**SM 18:0;O2/24:3**

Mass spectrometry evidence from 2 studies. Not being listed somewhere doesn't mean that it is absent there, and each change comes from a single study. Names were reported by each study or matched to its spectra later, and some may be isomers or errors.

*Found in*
U2OS cells (Homo sapiens): 1 study

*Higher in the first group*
pansteatitis vs healthy, in males — adipose tissue of wild-caught male Mozambique tilapia from Loskop Dam — 9-fold (n=9)

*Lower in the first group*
dimerizer (24 h) vs untreated — human U2OS osteosarcoma cells expressing Dmr-PERK — 1.5-fold (n=3)